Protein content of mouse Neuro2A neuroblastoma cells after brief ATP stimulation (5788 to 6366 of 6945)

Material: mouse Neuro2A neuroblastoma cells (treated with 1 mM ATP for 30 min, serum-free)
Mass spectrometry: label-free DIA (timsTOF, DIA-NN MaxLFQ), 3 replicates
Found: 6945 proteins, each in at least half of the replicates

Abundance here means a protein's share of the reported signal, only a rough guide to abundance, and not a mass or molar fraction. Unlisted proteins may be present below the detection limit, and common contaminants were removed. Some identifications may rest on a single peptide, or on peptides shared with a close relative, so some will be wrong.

Symbol,Amount (ppm),Detected in
Hdac10,6,3/3
Thsd7a,6,3/3
Ctnna2,6,3/3
Riok3,6,3/3
Pfn3,6,3/3
Hlcs,6,3/3
Hlx,5.9,3/3
Slc30a1,5.9,3/3
Tsen54,5.9,3/3
Tango2,5.9,3/3
Pam,5.9,3/3
Klhl7,5.9,3/3
Dlg2,5.9,3/3
Prr14,5.9,3/3
Nrde2,5.9,3/3
Tasor,5.9,3/3
St3gal2,5.9,3/3
Thap4,5.9,3/3
Wdr81,5.9,3/3
Sh2b1,5.9,3/3
Ncoa6,5.8,3/3
Itga3,5.8,3/3
Wars2,5.8,3/3
Clcn4,5.8,3/3
Klhdc3,5.8,3/3
Nf2,5.8,3/3
Srrm3,5.8,3/3
Cgas,5.8,3/3
Fem1c,5.8,2/3
Sh3bp5l,5.8,3/3
Dxo,5.8,3/3
Spry4,5.8,3/3
Cdan1,5.8,3/3
Mier3,5.8,3/3
Rbbp9,5.8,3/3
Dnaja4,5.8,3/3
Arih2,5.8,3/3
Eif4e3,5.8,3/3
Mgat5,5.7,3/3
Ttpal,5.7,3/3
Zdhhc21,5.7,3/3
Terf1,5.7,3/3
Trmt44,5.7,3/3
Chchd1,5.7,3/3
Tut7,5.7,3/3
Fam136a,5.7,3/3
Kdsr,5.7,3/3
Gatad1,5.7,3/3
Trnau1ap,5.7,3/3
Mul1,5.7,3/3
Polg,5.7,3/3
Znf771,5.7,3/3
Ankrd49,5.7,3/3
Lrp8,5.7,3/3
Cenpo,5.7,3/3
Ube2e3,5.7,3/3
Ern1,5.7,3/3
Znf516,5.6,3/3
Fam78b,5.6,3/3
Vps37a,5.6,3/3
Lrch2,5.6,3/3
Sh2b2,5.6,3/3
Hikeshi,5.6,3/3
Smug1,5.6,3/3
Itpkc,5.6,3/3
Spred1,5.6,3/3
Gtf2h3,5.6,3/3
Adcy6,5.6,3/3
Esco2,5.6,3/3
Ldlrad3,5.6,3/3
Camkk2,5.6,3/3
Traf4,5.6,3/3
Sgpp1,5.6,3/3
Slc25a31,5.6,3/3
Ptk7,5.6,3/3
Tle5,5.6,3/3
Bves,5.6,3/3
Sox8,5.6,3/3
Ncoa2,5.6,3/3
Zeb1,5.6,3/3
Camkk1,5.5,3/3
Hexd,5.5,3/3
Micu3,5.5,3/3
Elf1,5.5,3/3
Ess2,5.5,3/3
Cep120,5.5,3/3
MAP11,5.5,3/3
Xxylt1,5.5,3/3
Nr2f2,5.5,3/3
Setd2,5.5,3/3
Arl14ep,5.5,3/3
Etfrf1,5.5,3/3
Sowahc,5.5,3/3
Tjap1,5.5,3/3
Scai,5.5,3/3
Dennd2a,5.4,3/3
Obi1,5.4,3/3
Lin37,5.4,3/3
Scn3b,5.4,3/3
Ttc7b,5.4,3/3
Trmt13,5.4,3/3
Pex26,5.4,3/3
Paxip1,5.4,3/3
Vcpkmt,5.4,3/3
Katnal1,5.4,3/3
Zfand2b,5.4,3/3
Hyi,5.4,3/3
Arhgap23,5.4,3/3
Srxn1,5.4,3/3
Fbxo11,5.4,3/3
Casd1,5.4,3/3
Kcnh2,5.4,3/3
Fnip1,5.3,3/3
Rgl2,5.3,3/3
Snx7,5.3,3/3
Lgals3,5.3,3/3
Lgals3bp,5.3,3/3
Sall2,5.3,3/3
Pcmtd2,5.3,3/3
Dhx32,5.3,3/3
Igf1r,5.3,3/3
Ubtd2,5.3,3/3
Sdr9c7,5.3,3/3
Polk,5.3,3/3
Sgo1,5.3,3/3
Hectd2,5.3,3/3
Triobp,5.3,3/3
Homer3,5.3,3/3
Kif18a,5.3,3/3
Ciao2a,5.3,3/3
Nfatc3,5.3,3/3
Camkmt,5.3,3/3
Pxn,5.3,3/3
Cdca3,5.3,3/3
Shkbp1,5.3,3/3
Fut11,5.3,3/3
Cenpk,5.3,3/3
Btg3,5.3,3/3
Tmem63c,5.3,3/3
B4galt3,5.3,3/3
Kctd15,5.3,3/3
Ankrd27,5.3,3/3
Isoc2a,5.3,3/3
Pan2,5.3,3/3
Rb1,5.3,3/3
Foxj3,5.3,3/3
Abhd13,5.3,2/3
Kif26a,5.2,3/3
Arid4b,5.2,3/3
Apbb2,5.2,3/3
Dtx3l,5.2,3/3
Trafd1,5.2,3/3
Rem2,5.2,3/3
Nat9,5.2,3/3
Tlcd4,5.2,3/3
Plekho1,5.2,3/3
Lsm1,5.2,3/3
Gk5,5.2,3/3
Speg,5.2,3/3
Fam171a2,5.2,3/3
Epc1,5.2,3/3
Fyn,5.2,3/3
Zfyve19,5.2,3/3
Runx3,5.1,3/3
Nab1,5.1,3/3
N4bp2l2,5.1,3/3
Tmco6,5.1,3/3
Mrs2,5.1,3/3
Ube2e2,5.1,3/3
Usp45,5.1,3/3
Hdac4,5.1,3/3
Usp11,5.1,3/3
Myl9,5.1,3/3
Aggf1,5.1,3/3
Tpst2,5.1,3/3
Utp14b,5.1,3/3
Klf16,5.1,3/3
Setx,5,3/3
Mcm8,5,3/3
Fbxw11,5,3/3
Smad1,5,3/3
Gmeb1,5,3/3
Appbp2,5,3/3
Clk3,5,3/3
Kdelr2,5,3/3
Ddhd1,5,3/3
Igsf3,5,3/3
Lrba,5,3/3
Tcf20,5,3/3
Topbp1,5,3/3
Synm,5,3/3
Cd1d1,5,3/3
Tfeb,4.9,3/3
Mocs1,4.9,3/3
Gpr89,4.9,3/3
Rps6ka2,4.9,3/3
Polr1h,4.9,3/3
Rad54b,4.9,3/3
Bbs4,4.9,3/3
Tm7sf3,4.9,3/3
Hal,4.9,3/3
Alg13,4.9,3/3
Snrnp25,4.9,3/3
Gmnn,4.9,3/3
Olfml3,4.9,3/3
Ccp110,4.9,3/3
Dmxl1,4.9,3/3
Diras2,4.9,3/3
Phf2,4.9,3/3
Chd2,4.9,3/3
Spire1,4.9,3/3
Gls2,4.9,3/3
Junb,4.9,3/3
Crocc,4.9,3/3
Arhgef18,4.9,3/3
Nktr,4.9,3/3
Nfkb1,4.9,3/3
Abcd4,4.8,3/3
Btbd1,4.8,3/3
Sass6,4.8,3/3
Lysmd3,4.8,3/3
Tlcd1,4.8,3/3
Hirip3,4.8,3/3
Znf148,4.8,3/3
Stxbp4,4.8,3/3
Ppp4r3b,4.8,3/3
Rab28,4.8,3/3
Myc,4.8,3/3
Troap,4.8,3/3
Usp38,4.8,3/3
Rps6ka5,4.8,3/3
Dpy19l1,4.8,3/3
Gldc,4.8,3/3
Sall3,4.8,3/3
Lrrc49,4.8,3/3
Smcr8,4.8,3/3
Pla2g6,4.8,3/3
Ap5b1,4.8,3/3
Reep3,4.8,3/3
Rbm12b1,4.8,3/3
Ift80,4.8,3/3
Prelid3a,4.8,3/3
Fra10ac1,4.8,3/3
Tbc1d9b,4.8,3/3
Hsdl2,4.8,3/3
Zdhhc12,4.8,3/3
Wdr90,4.8,3/3
Als2,4.7,3/3
Kat6a,4.7,3/3
Cacul1,4.7,3/3
Rgs3,4.7,3/3
Zbtb20,4.7,3/3
E2f4,4.7,3/3
Rnf149,4.7,3/3
Mier1,4.7,3/3
Helz2,4.7,3/3
Ago1,4.7,3/3
Thada,4.7,3/3
Ppp1r13b,4.7,3/3
Slc25a13,4.7,3/3
Mier2,4.7,3/3
Znf423,4.7,3/3
Mon1a,4.7,3/3
Trpm7,4.7,3/3
Cptp,4.7,3/3
Strada,4.7,3/3
Kansl3,4.7,3/3
Dgkd,4.7,3/3
Chst12,4.7,3/3
Thap12,4.7,3/3
Parp4,4.7,3/3
Dpy19l4,4.7,3/3
Mpnd,4.6,3/3
Sgce,4.6,3/3
P2rx4,4.6,3/3
Slc35e1,4.6,3/3
Phrf1,4.6,3/3
Dppa4,4.6,3/3
Gramd1b,4.6,3/3
Kptn,4.6,3/3
Fam133b,4.6,3/3
Srebf2,4.6,3/3
Ncoa3,4.6,3/3
Adat2,4.6,3/3
Aktip,4.6,3/3
Mettl21A,4.6,3/3
Iqsec1,4.6,3/3
Zbtb11,4.6,3/3
Tmem138,4.6,3/3
Nckap5l,4.6,3/3
Tinf2,4.6,3/3
Sphk2,4.6,3/3
Dmac2,4.6,3/3
Satb1,4.6,3/3
Camk2a,4.6,3/3
Mgrn1,4.6,3/3
Fgd2,4.6,3/3
Hcn2,4.6,3/3
Nhlrc3,4.5,3/3
Stx2,4.5,3/3
Cebpzos,4.5,3/3
Micall2,4.5,3/3
Znf451,4.5,3/3
Tmem176b,4.5,3/3
B3galnt1,4.5,3/3
Nucks1,4.5,3/3
Msra,4.5,3/3
Otud3,4.5,3/3
Rundc3b,4.5,3/3
Gtpbp2,4.5,3/3
Akirin2,4.5,3/3
Csnk1g3,4.5,3/3
Limd1,4.5,3/3
Bpgm,4.5,3/3
Gpn2,4.5,3/3
Med28,4.5,3/3
Cdk10,4.5,3/3
Atp2b2,4.5,2/3
Polr3d,4.5,3/3
Syt7,4.5,3/3
Col4a1,4.5,3/3
Bet1l,4.5,3/3
Tmtc2,4.5,3/3
Flcn,4.5,3/3
Depdc5,4.5,3/3
TCAIM,4.4,3/3
Hus1,4.4,3/3
Caskin1,4.4,3/3
Osbpl5,4.4,3/3
Alk,4.4,3/3
Qpctl,4.4,3/3
Lgr5,4.4,3/3
Zhx1,4.4,3/3
Htr3a,4.4,3/3
Tal1,4.4,3/3
Nr3c1,4.4,3/3
Slit2,4.4,3/3
Txnip,4.4,3/3
Cln3,4.4,3/3
Syt4,4.4,3/3
Dnmt3b,4.4,3/3
Ube2f,4.4,3/3
Wasf3,4.4,3/3
Tmem222,4.4,3/3
Slc20a2,4.4,3/3
Nudt1,4.4,3/3
Znfx1,4.4,3/3
Nat2,4.4,3/3
Mfsd3,4.4,3/3
Trim9,4.4,3/3
Gen1,4.4,3/3
Dop1a,4.4,3/3
Itgb1bp1,4.4,3/3
Fam118b,4.4,3/3
Snx19,4.4,3/3
Cebpg,4.3,3/3
Oip5,4.3,3/3
Clcn7,4.3,3/3
Rragb,4.3,3/3
Kansl1,4.3,3/3
Phkb,4.3,3/3
Aox1,4.3,3/3
Limd2,4.3,3/3
Znf496,4.3,3/3
Tlk2,4.3,3/3
Endov,4.3,3/3
St7l,4.3,3/3
Dnajc30,4.3,3/3
Ctnnb1,4.3,3/3
Uqcr11,4.3,3/3
Mafk,4.3,3/3
Zmiz2,4.3,3/3
Map9,4.3,3/3
Gabbr1,4.3,3/3
Znrf2,4.3,3/3
Ganc,4.3,3/3
Atad5,4.3,3/3
Grk5,4.3,3/3
Rin1,4.3,3/3
Fbxo6,4.3,3/3
Mageh1,4.3,3/3
Casp8ap2,4.3,3/3
Hsf2,4.3,3/3
Sparc,4.3,3/3
Snrnp48,4.3,3/3
Cenpt,4.3,3/3
Osbpl1a,4.2,3/3
Ube3d,4.2,3/3
Guf1,4.2,3/3
Anxa11,4.2,3/3
Ttc3,4.2,3/3
Psd,4.2,3/3
Rab32,4.2,3/3
Ubtd1,4.2,3/3
Anxa1,4.2,3/3
Sqor,4.2,3/3
Ccnl1,4.2,3/3
Snx24,4.2,3/3
Smtn,4.2,3/3
Rap2a,4.2,3/3
Cep250,4.2,3/3
Ptpn3,4.1,3/3
Zer1,4.1,3/3
Ccdc178,4.1,3/3
Ifitm3,4.1,3/3
Elk3,4.1,3/3
Mlx,4.1,3/3
Tspyl1,4.1,3/3
Oscp1,4.1,3/3
Mypop,4.1,3/3
Aar2,4.1,3/3
Spry2,4.1,3/3
Fem1b,4.1,3/3
Ncoa7,4.1,3/3
Chtf8,4.1,3/3
Acvr1b,4.1,3/3
Dus4l,4.1,3/3
Ssx2ip,4.1,3/3
Sppl2b,4.1,3/3
Agtrap,4.1,3/3
Mpo,4.1,3/3
Gla,4.1,3/3
Arhgef10l,4.1,3/3
Metap1d,4.1,3/3
Vangl2,4,3/3
H2bc14,4,3/3
Gon4l,4,3/3
Atg13,4,3/3
Epc2,4,3/3
Stk11,4,3/3
Zc3h10,4,3/3
Acvr1,4,3/3
Fzr1,4,3/3
Zbed3,4,3/3
rp9,4,3/3
Pias2,4,3/3
Zdhhc20,4,3/3
Farp2,4,3/3
Pan3,4,3/3
Setdb2,4,3/3
Vps37b,4,3/3
Chsy1,4,3/3
Slc25a26,4,3/3
Mcoln3,4,3/3
Samd4b,4,3/3
Diras1,4,3/3
Plin2,4,3/3
Eef1akmt2,4,3/3
Otub2,3.9,3/3
Arhgef12,3.9,3/3
Fam193b,3.9,3/3
Lrp1,3.9,3/3
Usp20,3.9,3/3
Aebp2,3.9,3/3
Oxr1,3.9,3/3
Pcif1,3.9,3/3
Dchs1,3.9,3/3
B4galt7,3.9,3/3
Tmem63a,3.9,3/3
Bicd1,3.9,3/3
Klhl11,3.9,3/3
Cacnb3,3.9,3/3
Lrrc24,3.9,3/3
Cyth1,3.9,3/3
Jade1,3.9,3/3
Apba3,3.9,3/3
Stard4,3.9,3/3
Crppa,3.9,3/3
Cebpb,3.9,3/3
Mtfmt,3.9,3/3
Irs1,3.9,3/3
Tgfb1i1,3.9,3/3
Rnf31,3.9,3/3
Stx1b,3.9,3/3
Brf1,3.9,3/3
Tmem267,3.9,3/3
Zfp292,3.9,3/3
Rusf1,3.9,3/3
Pex19,3.9,3/3
Arhgap39,3.9,3/3
Naaa,3.8,3/3
Klhl20,3.8,3/3
Sh3pxd2a,3.8,3/3
Zfand6,3.8,3/3
Ankrd16,3.8,3/3
Fdx2,3.8,3/3
Pcgf1,3.8,3/3
Abcb11,3.8,3/3
Mysm1,3.8,3/3
Jmjd7,3.8,3/3
Khnyn,3.8,3/3
Kmt2d,3.8,3/3
Mgat1,3.8,3/3
Sgsm1,3.8,3/3
Snx25,3.8,3/3
Mfsd6,3.8,3/3
Pnpla8,3.8,3/3
Ift74,3.8,3/3
Eng,3.8,3/3
Mapk8ip2,3.8,3/3
Fgd1,3.8,3/3
Hps4,3.8,3/3
Tnrc6c,3.7,3/3
Sipa1l3,3.7,3/3
Mknk1,3.7,3/3
Kctd3,3.7,3/3
Znf319,3.7,3/3
Kat5,3.7,2/3
Pik3ca,3.7,3/3
Snx30,3.7,3/3
Lrig2,3.7,3/3
Adam15,3.7,3/3
Znf532,3.7,3/3
Lama5,3.7,3/3
Mgst3,3.7,3/3
Ero1b,3.7,3/3
Cdt1,3.7,3/3
Fam120b,3.7,3/3
Armc5,3.7,3/3
Nsmaf,3.7,3/3
Ocrl,3.7,3/3
Tcf3,3.7,3/3
Sirt3,3.6,3/3
Mtfr1,3.6,3/3
Tmem237,3.6,3/3
Cenpl,3.6,3/3
Nckipsd,3.6,3/3
Zfyve26,3.6,3/3
Bckdk,3.6,3/3
Fer,3.6,3/3
Slc23a2,3.6,3/3
St6galnac3,3.6,3/3
Tdrd7,3.6,3/3
Ndst1,3.6,3/3
Rps6kc1,3.6,3/3
Lsm10,3.6,3/3
Senp6,3.6,3/3
Cdc42se2,3.6,3/3
Trim41,3.6,3/3
Tgm2,3.5,3/3
Mgme1,3.5,3/3
Cbx6,3.5,3/3
Celf6,3.5,3/3
Jun,3.5,3/3
Hps3,3.5,3/3
Pask,3.5,3/3
Slc44a2,3.5,3/3
Gnb1l,3.5,3/3
Itprip,3.5,3/3
Slc12a6,3.5,3/3
Ift22,3.5,3/3
Ccdc90b,3.5,3/3
Ube3b,3.5,3/3
Znf740,3.5,3/3
Gstm7,3.5,3/3
Pomgnt1,3.5,3/3
Sdccag8,3.5,3/3
Nthl1,3.5,3/3
Cdc7,3.5,3/3
Atn1,3.5,3/3
Hrob,3.4,3/3
Ston2,3.4,3/3
Phlpp1,3.4,3/3
Plekhg5,3.4,3/3
Cep57l1,3.4,3/3
Atcay,3.4,3/3
Cox7a2,3.4,3/3
Dzip3,3.4,3/3
Zcchc17,3.4,3/3
Proser1,3.4,3/3
Slc29a4,3.4,3/3
Akt3,3.4,3/3
Mcee,3.4,3/3
Ttc19,3.4,3/3
Lrrk1,3.4,3/3
Dennd11,3.4,3/3
Rab13,3.4,3/3
Rrad,3.4,3/3
Pdcd2l,3.4,2/3